## Metabolites in postmortem human cerebellum from adults without FXTAS

Frozen postmortem cerebellum from older adults without fragile X-associated tremor/ataxia syndrome was profiled by untargeted gas chromatography–time-of-flight mass spectrometry after chemical derivatization. These donors served as the comparison group for brains from people with FXTAS. GC-TOF mainly captures small polar metabolites such as amino acids, organic acids, sugars, sugar alcohols and free fatty acids, plus cholesterol.

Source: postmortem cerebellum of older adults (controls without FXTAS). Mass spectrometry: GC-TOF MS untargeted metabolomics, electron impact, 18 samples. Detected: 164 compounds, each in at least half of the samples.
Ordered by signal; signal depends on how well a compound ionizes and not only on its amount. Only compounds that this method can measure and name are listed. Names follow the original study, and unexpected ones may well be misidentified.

Rank	Molecule
1	Cholesterol
2	Pyroglutamic acid
3	Glutamic acid
4	Urea
5	Lactic acid
6	myo-Inositol
7	Creatinine
8	N-Acetylaspartic acid
9	Glutamine
10	Leucine
11	Glycerol
12	Serine
13	Aspartic acid
14	Alanine
15	Ethanolamine
16	Phosphate
17	Isoleucine
18	Hypoxanthine
19	Tyrosine
20	Glycine
21	Valine
22	Phenylalanine
23	Phosphoethanolamine
24	Sorbitol
25	Palmitic acid
26	Lysine
27	4-Aminobutyric acid
28	Arachidonic acid
29	Dehydroascorbic acid
30	Proline
31	Threonine
32	Tryptophan
33	Methionine
34	Glycerol 3-phosphate
35	2-Pyrrolidinone
36	Arabitol
37	Ornithine
38	Erythritol
39	Pyrophosphate
40	Histidine
41	Inosine
42	Ribose
43	Ribitol
44	Uracil
45	Malic acid
46	Succinic acid
47	Fumaric acid
48	2-Hydroxybutyric acid
49	Xanthine
50	Methionine sulfoxide
51	Nicotinamide
52	Oleic acid
53	Asparagine
54	Cysteine
55	Cystine
56	Cystathionine
57	Heptadecanoic acid
58	3-Hydroxybutyric acid
59	Fructose
60	Xylitol
61	2-Aminobutyric acid
62	Dihydroxyacetone
63	Citrulline
64	Inositol 4-phosphate
65	Isothreonic acid
66	1,5-Anhydroglucitol
67	Mannose
68	Ribonic acid
69	Pentadecanoic acid
70	Citric acid
71	N-Acetylglutamic acid
72	Glyceric acid
73	2,5-Dihydroxypyrazine
74	Glucose
75	Pseudouridine
76	Putrescine
77	Arachidic acid
78	Glycyl-glycine
79	Threonic acid
80	Glucose 6-phosphate
81	AMP
82	Fucose
83	Adenine
84	Pantothenic acid
85	Guanosine
86	Guanine
87	Oleamide
88	Glucose 1-phosphate
89	Hypotaurine
90	N-Acetylneuraminic acid
91	alpha-Tocopherol
92	Fructose 6-phosphate
93	N-Acetylmethionine
94	Threitol
95	beta-Alanine
96	Sedoheptulose 7-phosphate
97	Glycolic acid
98	2-Deoxytetronic acid
99	Dihydrocholesterol
100	Adipic acid
101	2-Hydroxyglutaric acid
102	N-Methyl-UMP
103	Shikimic acid
104	2-Deoxypentitol
105	Behenic acid
106	Xylose
107	Glycyl-Tyrosine
108	Glycerol 2-phosphate
109	Gluconic acid
110	2-Hydroxyvaleric acid
111	Uridine
112	MG 18:1
113	trans-4-Hydroxyproline
114	Gly-Pro
115	Adenosine
116	Sphingosine
117	Xylulose
118	Succinic semialdehyde
119	2-Aminoadipic acid
120	N-Acetylmannosamine
121	UDP-N-acetylglucosamine
122	Erythronic acid lactone
123	Sucrose
124	Alloxanic acid
125	Serotonin
126	beta-Alanyl-lysine
127	Cysteic acid
128	Glycerol 3-galactoside
129	Isoleucyl-isoleucine
130	MG 16:0
131	Cysteinylglycine
132	N-Carbamoylglutamic acid
133	MG 18:0
134	Nicotinic acid
135	Hexanoic acid
136	Linoleic acid
137	4-Hydroxybutyric acid
138	Palmitoleic acid
139	Maltose
140	3-Hydroxy-3-methylglutaric acid
141	Erythrose
142	Azelaic acid
143	Thymine
144	Octadecanol
145	Batyl alcohol
146	1,2-Anhydro-myo-inositol
147	N-Acetylgalactosamine
148	Gluconic acid lactone
149	Salicylic acid
150	5'-Methylthioadenosine
151	UDP-glucuronic acid
152	3-Phosphoglyceric acid
153	Glutaric acid
154	Spermidine
155	Lactose
156	Gondoic acid
157	Homocystine
158	Xanthosine
159	Ascorbic acid
160	Galactinol
161	4-Hydroxyphenylacetic acid
162	Cytidine
163	Fructose 1-phosphate
164	Maltotriose

Cholesterol, abundant in myelin, ranks first, followed by pyroglutamate, glutamate and urea. The neuronal marker N-acetylaspartate ranks seventh, and myo-inositol, an osmolyte enriched in glia, also ranks near the top. Lactate and urea rank high, which is common in postmortem brain, where glycolysis continues after death. Some sugars and plant-derived compounds lower in the list, such as sucrose, galactinol or shikimic acid, probably come from diet or are uncertain identifications.